Mus musculus Xiap (E3 ubiquitin-protein ligase XIAP)

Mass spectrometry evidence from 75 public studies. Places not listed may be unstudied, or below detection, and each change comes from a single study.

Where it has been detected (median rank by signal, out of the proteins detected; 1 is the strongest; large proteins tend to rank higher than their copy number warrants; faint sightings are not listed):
  corpus callosum — no. 190 of 4500 (1 study)
  naive CD4+ T cells — no. 1200 of 4500 (1 study)
  immortalized bone marrow-derived macrophages — no. 2200 of 4400 (1 study)
  astrocytes — no. 2900 of 6400 (2 studies, 2100 to 3700)
  activated CD4+ T cells — no. 2800 of 4800 (1 study)
  glomerulus — no. 3200 of 6300 (1 study)
  T-cell blasts — no. 2800 of 4100 (1 study)
  bone marrow-derived macrophages — no. 3700 of 7200 (2 studies, 2000 to 5400)
  B cells — no. 3800 of 7500 (1 study)
  glomeruli — no. 4400 of 9700 (1 study)
  activated B cells — no. 4000 of 7800 (2 studies, 3800 to 4100)
  spermatocytes — no. 3900 of 7000 (1 study)
  retina — no. 4100 of 7500 (2 studies, 3400 to 4900)
  bone marrow inflammatory monocytes — no. 3900 of 6700 (1 study)
  spermatogonia — no. 4100 of 7300 (1 study)
  pancreatic epithelial cells — no. 3500 of 5400 (1 study)
  Th2 cells — no. 4100 of 7200 (1 study)
  liver — no. 4100 of 7100 (15 studies, middle half 3600 to 4800)
  hypothalamus — no. 4000 of 6300 (1 study)
  bEnd.3 cells — no. 3700 of 5600 (1 study)
  colon epithelial cells — no. 4400 of 7700 (1 study)
  IMG microglial cells — no. 4700 of 8100 (1 study)
  microglia — no. 4200 of 6300 (1 study)
  round spermatids — no. 4500 of 7000 (1 study)
  CD4+ T cells — no. 4500 of 7100 (1 study)
  CGR8 cells — no. 4100 of 6000 (1 study)
  podocytes — no. 4700 of 7400 (1 study)
  ML-1 cells — no. 4700 of 7100 (1 study)
  ovary — no. 4900 of 7900 (1 study)
  muscle stem cells — no. 4600 of 6900 (1 study)
  brain — no. 5100 of 8300 (5 studies, 2100 to 6500)
  CD8+ T cells — no. 4600 of 6800 (3 studies, 4100 to 5100)
  cerebral cortex — no. 5200 of 8600 (1 study)
  subcutaneous white adipose tissue — no. 4800 of 6900 (2 studies, 4000 to 5600)
  C2C12 cells — no. 4900 of 7200 (1 study)
  lung — no. 5400 of 8400 (3 studies, 3700 to 6100)
  thoracic aorta — no. 5500 of 7900 (1 study)
  kidney — no. 5600 of 8200 (3 studies, 4200 to 6400)
  spinal cord macrophages — no. 5700 of 8400 (1 study)
  embryonic fibroblasts — no. 6000 of 8800 (3 studies, 4600 to 6200)
  spleen — no. 6000 of 8800 (2 studies, 5800 to 6300)

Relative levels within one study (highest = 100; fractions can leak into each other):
  cerebellum 100, cerebral cortex 30
  fractions of neural stem cells: cytosol 100, whole 69, nucleus 20

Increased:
  anti-IgM (40 h) vs naive — B cells purified from lymph nodes of adult C57BL/6 mice — 2.1-fold (n=3)
  anti-IgM + anti-CD40 (40 h) vs naive — B cells purified from lymph nodes of adult C57BL/6 mice — 2.1-fold (n=3)
  anti-IgM + anti-CD40 + IL-4 (40 h) vs naive — B cells purified from lymph nodes of adult C57BL/6 mice — 1.7-fold (n=3)
  anti-IgM + IL-4 (40 h) vs naive — B cells purified from lymph nodes of adult C57BL/6 mice — 1.8-fold (n=3)
  CD3/CD28 stimulation for 48 h vs not stimulated, Foxk1 knockout — CD8+ T cells from wild-type mice — 1.7-fold (n=4)
  high-fat diet-induced obesity vs chow-fed control — inguinal white adipose tissue of adult male C57BL/6J mice — 2.5-fold (n=5)
  ethanol vs untreated, in Bbs4 knockout cells — mouse kidney medullary (KM) cells — quantified only in Bbs4 KO EtOH (n=3)

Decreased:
  TLR9 ligand added vs none, in wild-type B cells stimulated with anti-IgM and anti-CD40 — splenic CD23+ B cells from mice, purified and stimulated in vitro — 1.4-fold (n=4)
  TLR9 ligand added vs none, in Rock1 knockout B cells stimulated with anti-IgM and anti-CD40 — splenic CD23+ B cells from mice, purified and stimulated in vitro — 1.3-fold (n=4)
  CD3/CD28 activation for 48 h vs non-stimulated, empty vector — primary CD4+ T cells from mice transduced with an empty vector — 1.8-fold (n=4)
  4 weeks vs 1 week of age — kidney of C57BL/6J mice — 2.1-fold (n=10)
  450 mOsm/l medium vs 350 mOsm/l control, both at 37 °C — quiescent primary lung fibroblasts from mice, grown to confluence in culture — 1.4-fold (n=2)
  IgE and IL-4 vs untreated — cultured primary mouse mast cells — 1.6-fold (n=4)
  Ndufs4 knockout vs non-targeting control — allograft tumors of mouse melanoma cells grown in C57BL/6 mice — 1.5-fold (n=4)
  24 h 2D culture of primary hepatocytes vs whole liver — primary hepatocytes isolated from liver of adult male C57BL/6NTac mice and 2D-cultured vs liver of adult male C57BL/6NTac mice — quantified only in Liver (n=8)
  round spermatids vs late diplotene spermatocytes — sorted male germ cells from mouse testis — 1.8-fold (n=3)

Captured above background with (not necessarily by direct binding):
  Advillin-Cre TurboID vs Cre-negative control, both given biotin water — streptavidin pull-downs from L3-L5 dorsal root ganglia of adult mice fed biotin water — quantified only in TurboID neurons (n=8)
  mTurbo-RBM7 (10 min biotin) vs untagged cells (10 min biotin) — streptavidin pull-downs from mouse embryonic stem cells — quantified only in RBM7 10 min (n=3)

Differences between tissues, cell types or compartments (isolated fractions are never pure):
  nucleus vs cytosol — mouse neural stem cells — 4.2-fold lower (n=4)